Homo sapiens MAML2 Mastermind-like protein 2 [Q8IZL2]

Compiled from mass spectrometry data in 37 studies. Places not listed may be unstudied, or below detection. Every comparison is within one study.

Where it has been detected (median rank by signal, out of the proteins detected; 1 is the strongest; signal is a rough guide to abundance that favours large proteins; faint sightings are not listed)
* IMR-90 cells  rank 1300 of 7500 (1 study)
* lymphoma cell lines  rank 2000 of 9100 (1 study)
* HFFF-TERT fibroblasts (Homo sapiens with human cytomegalovirus)  rank 3200 of 5800 (1 study)
* SCaBER cells  rank 3200 of 5400 (1 study)
* lentoid bodies  rank 4200 of 8700 (1 study)
* THP-1 macrophages  rank 4000 of 7100 (1 study)
* MDA-MB-468 cells  rank 5300 of 11000 (1 study)
* SW480 cells  rank 4700 of 7900 (1 study)
* SW620 cells  rank 4800 of 7900 (1 study)
* THP-1 macrophages (Homo sapiens with Vaccinia virus)  rank 4600 of 7200 (1 study)
* glioblastoma cells  rank 4800 of 7200 (1 study)
* MD55A3 cells  rank 4900 of 7700 (1 study)
* cholangiocytes  rank 4900 of 7500 (1 study)
* melanoma  rank 4900 of 7300 (1 study)
* ARPE-19 cells  rank 5700 of 8300 (1 study)
* MM.1S cells  rank 5700 of 8300 (1 study)
* MDA-MB-231 cells  rank 6300 of 9300 (2 studies, 6200 to 6300)
* foreskin fibroblasts  rank 6200 of 8800 (1 study)

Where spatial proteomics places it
* nucleus  NCI-H1568 cells, NCI-H1975 cells, NCI-H2009 cells

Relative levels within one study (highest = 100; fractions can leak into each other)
* HCC1569 cells 100, BT-549 cells 67, HCC1954 cells 67, HCC70 cells 51, down to LCC2 cells 23
* CAL-51 cells 100, HCC1143 cells 86, SUM149PT cells 79, MDA-MB-157 cells 61, down to MCF7 cells 40
* COG-LL-355h cells 100, KOPN-8 cells 70, SUP-B15 cells 64, COG-LL-356h cells 63, down to MOLT-17 cells 7

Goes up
* embryoid body differentiation vs undifferentiated stem cells, in embryoid bodies differentiated from human H9 embryonic stem cells vs human H9 embryonic stem cells: 1.5× (n=3)
* embryoid body differentiation vs undifferentiated stem cells, in embryoid bodies differentiated from human HS980 embryonic stem cells vs human HS980 embryonic stem cells: 1.5× (n=3)
* MG132 (from 2 h after infection) vs no MG132, in vaccinia virus infection at 12 h, in human HFFF-TERT fibroblasts: 1.8× (n=3)
* JNJ-64619178 plus indisulam (96 h) vs DMSO, in human PSN1 pancreatic cancer cells: 1.6× (n=8)
* hypoxia vs normoxia, both at pH 7.4, in human SW1222 colorectal cancer cells: 1.9× (n=3)

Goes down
* osteogenic induction for 14 days vs growth medium (day 0), mock control cells, in human ASC/TERT1 adipose-derived mesenchymal stem cells carrying an empty vector: 2.1× (n=3)
* differentiated cells vs stem cells, in differentiated epithelial cells of human colon organoids grown in vitro vs stem cells of human colon organoids grown in vitro: 1.7× (n=3)
* MG132 vs DMSO in complete medium, in human HEK293T cells: 1.9× (n=4)
* MG132 vs DMSO in cysteine-free medium, in human HEK293T cells: 2.9× (n=4)
* vaccinia virus 18 h vs 18 h mock, in human HFFF-TERT fibroblasts: 1.5× (n=3)
* Inflachromene (5 days) vs untreated, in proliferative early-passage human IMR90 lung fibroblasts: 2.2× (n=3)
* replicative senescence vs proliferative cells, in human IMR90 lung fibroblasts: quantified only in Proliferative (n=4)
* 500 nM brequinar (7 days) vs DMSO, in human PaTu-8902 pancreatic cancer cells: 1.7× (n=3)
* 5 uM brequinar (7 days) vs DMSO, in human PaTu-8902 pancreatic cancer cells: 2.1× (n=3)
* day 18 vs day 0 of neuronal induction, 2D culture, in human ReNcell neural stem cells differentiated into neurons: 1.6× (n=2)
* day 8 vs day 0 of neuronal induction, 3D culture, in human ReNcell neural stem cells differentiated into neurons: 1.8× (n=2)
* day 18 vs day 0 of neuronal induction, 3D culture, in human ReNcell neural stem cells differentiated into neurons: 3.6× (n=2)
* differentiation for 10 days vs undifferentiated, wild type, in human SH-SY5Y neuroblastoma cells: 1.7× (n=3)
* MVA infection (12 h) vs mock-infected (12 h), in PMA-differentiated human THP-1 macrophages: 2.2× (n=2)
* MVA infection with cytosine arabinoside (12 h) vs mock-infected (12 h), in PMA-differentiated human THP-1 macrophages: 1.9× (n=2)
* temozolomide for 6 days vs untreated, in human U251 glioblastoma cells under continuous temozolomide treatment: 1.8× (n=5)
* temozolomide for 10 days vs untreated, in human U251 glioblastoma cells under continuous temozolomide treatment: 1.5× (n=5)

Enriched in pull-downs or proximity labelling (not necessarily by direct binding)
* IQGAP3 promoter region 1 DNA pull-down vs control pull-down, in biotinylated DNA pull-downs from nuclear extracts of human glioblastoma stem cells: quantified only in promoter region 1 (n=2)
* IQGAP3 promoter region 2 DNA pull-down vs control pull-down, in biotinylated DNA pull-downs from nuclear extracts of human glioblastoma stem cells: quantified only in promoter region 2 (n=2)
* GSE1-V5 pull-down vs untagged control pull-down, both etoposide-treated, in anti-V5 pull-downs from human HAP1 cells: 2.6× (n=3)
* C/EBPα p30-BirA vs BirA alone, in neutravidin pull-downs of biotinylated proteins from human NB4 cells expressing BirA ligase: quantified only in p30-BirA (n=4)

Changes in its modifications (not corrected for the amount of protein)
* K204 acetylation (Q8IZL2): HDAC3 knockout with catalytically inactive HDAC3 vs wild type, in human HAP1 cells: 1.6× higher (n=3)
* S1089 phosphorylation (Q8IZL2): 10% serum (10 min) vs untreated, in human ML-1 cells: 1.7× higher (n=4)
* S175 phosphorylation (Q8IZL2): cisplatin for 24 h vs untreated, V5 control cells, in human OVCAR5 ovarian cancer cells: quantified only in V5 untreated (n=4)
* S175 phosphorylation (Q8IZL2): cisplatin for 24 h vs untreated, V5-CT45 cells, in human OVCAR5 ovarian cancer cells: quantified only in CT45 untreated (n=4)
* S175 phosphorylation (Q8IZL2): DYRK1A(WT)-SFB overexpression vs parental, in human RPE-1 retinal pigment epithelial cells: 1.6× lower (n=4)
* S482 phosphorylation (Q8IZL2): 10% serum (10 min) vs untreated, in human cardiac myocytes (HCM) in culture: 3.7× higher (n=4)
* S491 phosphorylation (Q8IZL2): 10% serum (10 min) vs untreated, in human cardiac myocytes (HCM) in culture: 41× lower (n=4)
* S491 phosphorylation (Q8IZL2): 10% serum (10 min) vs untreated, in human HaCaT cells: 15× lower (n=4)
* S540 phosphorylation (Q8IZL2): 10% serum (10 min) vs untreated, in human HaCaT cells: 15× higher (n=4)
* T489 phosphorylation (Q8IZL2): 10% serum (10 min) vs untreated, in human HepG2 cells: 28× higher (n=4)